Title: Guanosine 2',3'-cyclic phosphate

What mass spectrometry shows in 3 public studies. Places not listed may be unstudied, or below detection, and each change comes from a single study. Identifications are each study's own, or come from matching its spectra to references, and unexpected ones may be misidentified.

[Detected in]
- colon contents (Mus musculus)  1 study
- cecal contents (Mus musculus)  1 study
- colon mucosa (Mus musculus)  1 study
- fruit (Phoenix dactylifera)  1 study